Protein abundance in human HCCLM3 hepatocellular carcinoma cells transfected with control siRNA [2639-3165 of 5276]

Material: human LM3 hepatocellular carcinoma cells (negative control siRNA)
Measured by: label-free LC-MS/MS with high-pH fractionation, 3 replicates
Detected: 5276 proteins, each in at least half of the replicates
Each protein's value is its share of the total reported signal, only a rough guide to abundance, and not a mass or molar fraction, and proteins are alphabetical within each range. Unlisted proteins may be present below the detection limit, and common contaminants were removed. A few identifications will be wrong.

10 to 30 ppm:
AAMP
AAR2
AARS2
AATF
ABHD16A
ABI1
ABRAXAS2
ACSS2
ACTR10
ACTR1B
ADAM9
AGMAT
AGR2
AGTRAP
AIDA
AK3
AK4
AKAP1
AKAP8L
AKAP9
AKT1S1
AKT2
ANAPC1
ANAPC2
ANAPC5
APIP
APOL2
APOO
APP
ARFGAP2
ARHGAP35
ARHGEF18
ARIH2
ARL6IP4
ARPP19
ASB9
ATG7
ATN1
ATP2B4
ATP2C1
ATP6V0A1
ATP6V1F
ATP6V1G1
ATP6V1H
AURKA
BAK1
BAX
BAZ2A
BBX
BCS1L
BID
BLMH
BRD2
CAMK2G
CASP3
CASP8
CC2D1A
CCDC93
CCNK
CCNT1
CCZ1/CCZ1B
CD2BP2
CDC16
CDK5
CDK7
CDK9
CENPF
CEP72
CERT1
CFL2
CHCHD2/CHCHD2P9
CHCHD4
CHCHD6
CHML
CHRAC1
CIP2A
CKMT1A
CMC1
CMTR1
CNNM4
CNP
CNPY3
COBL
COG2
COG4
COG5
COMMD8
COPG2
CPNE8
CPPED1
CPSF4
CRNKL1
CSK
CT45A10/CT45A2/CT45A9/…
CUSTOS
CXXC1
DAG1
DAXX
DCAF7
DCTN4
DCXR
DDRGK1
DDX49
DDX51
DDX52
DDX59
DENND4C
DGKA
DHODH
DHRS7
DHX8
DIABLO
DIAPH2
DIAPH3
DIMT1
DLG3
DNAJC10
DNAJC5
DTD1
DUS3L
DUSP12
DUSP3
ECE1
ECHDC3
EDC3
EGLN1
EHMT2
EIF2B4
EIF4A2
EIF4EBP2
EIF4G3
EMC10
EMC7
EMC8
EMG1
EPN1
ERBIN
ERC1
ERCC6L
ERGIC2
ERLEC1
EXOC1
EXOC2
EXOC3
EXOSC8
EZH2
FA2H
FAH
FAHD1
FAM107B
FAM3C
FAM91A1
FARS2
FBXO22
FBXO6
FHL1
FKBP5
FMNL1
FXN
GABPA
GBP1
GCSH
GET4
GLG1
GLMN
GLRX5
GMDS
GMPPA
GNA11
GNA13
GNL3L
GNPAT
GNS
GOLM2
GOPC
GOSR1
GPR89B/GPR89A
GPX8
GRN
GSK3A
GTF2B
GTF2E2
GTF2F2
GTF3C3
GTF3C5
GTPBP1
HARS2
HAUS6
HDAC4
HDAC7
HDGFL3
HEATR3
HGH1
HIKESHI
HIP1R
HPF1
HSD17B7
HSF1
HTT
IBA57
ICMT
IER3IP1
IGSF3
IMPA1
INTS13
IRF2BPL
ITGA2
ITGA6
ITGB5
ITPRID2
ITPRIP
ITSN1
IVD
JAK1
JUNB
KAT7
KCMF1
KDM2A
KDM5C
KIAA2013
KIFC1
KLC4
KLHDC4
KRT20
LACTB2
LAMC3
LAMP1
LAMP2
LAMTOR2
LANCL2
LARP7
LARS2
LGALSL
LIFR
LIMD1
LIN7C
LLGL2
LRRC8A
LRWD1
LSM1
LYPLA1
MACROD1
MADD
MAGEA1
MAGT1
MAIP1
MAN1B1
MAN2A1
MAP2K3
MAP7D3
MAPK3
MAPKAPK2
MAPRE2
MARCKSL1
MAU2
MAZ
MBD3
MCAT
MCCC1
MCM3AP
MED15
METTL26
MID1
MLH1
MMAB
MMTAG2
MOB4
MORF4L1
MORF4L2
MPDU1
MPG
MRPL16
MRPL40
MRPL50
MRPL58
MRPS11
MRPS17
MRPS23
MRPS28
MRPS34
MRPS5
MSI2
MSLN
MTA3
MTMR12
MVD
MYADM
MYH14
N4BP1
NBAS
NCDN
NCOA3
NCOA4
NCOR1
NDFIP1
NDUFA12
NDUFA3
NDUFA6
NDUFAF2
NDUFB4
NDUFB7
NDUFS7
NEDD8
NEK7
NEK9
NELFCD
NELFE
NFATC2IP
NFKB1
NFU1
NFXL1
NKRF
NMRAL1
NOA1
NOL10
NOL6
NOL9
NOP10
NOP9
NPC2
NPEPL1
NR3C1
NRAS
NUBP1
NUDCD2
NUDT1
NUDT16
NUP58
ORC3
OSBPL10
OSGEP
OTUD5
OTULIN
PACS1
PACSIN2
PALS1
PARN
PARP10
PARP14
PBXIP1
PDE1A
PDE4D
PDIA5
PEDS1
PFDN4
PHACTR4
PHAX
PI4K2A
PIGT
PIK3C3
PIK3R4
PIP4K2C
PIP5K1A
PLCB3
PLCD3
PLCL2
PMM2
POLE
POLE3
POLR1D
POLR2C
POLR2H
POLR3E
PPIG
PPM1B
PPP1R11
PPP1R18
PPP2R1B
PPP2R5E
PPP3R1
PRC1
PREB
PRKACA
PRKD2
PRMT3
PRPF38B
PRXL2A
PSME3IP1
PSMG3
PSPH
PTGES
PTPN2
PTRHD1
PURB
PYCR3
QSER1
QTRT2
RAB13
RAB27B
RAB5A
RABEP1
RABEP2
RAD18
RAF1
RAP2B
RBM22
RBMS1
RCL1
REXO2
REXO4
RHOB
RHOT1
RICTOR
RIOK2
RIOX2
RIPK1
RIPOR1
RMND5A
RNASEH2A
RNASEH2B
RNF213
RNF214
RP1
RPL34
RPP40
RPRD1A
RRAGC
RSRC2
RTF1
SCAF1
SDF4
SDHC
SEC24B
SEL1L
SETD3
SETX
SH2D4A
SH3GL2
SIL1
SKP2
SLC12A4
SLC20A1
SLC25A22
SLC35F6
SLC38A1
SLC4A1AP
SLC4A2
SLU7
SMAD2
SMPD4
SNAP29
SNAPIN
SNX27
SOWAHC
SP1
SPAG7
SPATS2
SPC24
SPCS3
SPG21
SPTLC1
SSU72
STK4
STRBP
STX12
STX4
SUMF2
SUN1
SUN2
SYNPO
TACC1
TAF15
TAF6
TASOR
TBC1D5
TBC1D9B
TCEAL4
TFB2M
TFIP11
TIGAR
TIMM17B
TK1
TMEM209
TMEM59
TMEM70
TMX2
TNPO2
TOM1
TOMM20
TP53RK
TPM1
TPMT
TRAF2
TRAPPC3
TRIM24
TRIP11
TSEN34
TTC27
TTC9C
TTI1
TUBGCP3
TXNRD2
UBAC2
UBE2A
UBE2Z
UBE3A
UBE4A
UBL5
UBL7
UBR1
UBXN7
UFC1
UFL1
URI1
USP36
UTP6
VAC14
VPS16
VPS18
VPS45
VRK1
WAPL
WARS2
WBP2
WDHD1
WDR45B
WDR55
WDR74
XPO6
XRCC1
XRN1
YOD1
ZFP36L2
ZMYND8
ZNF281
ZNF346
ZNF644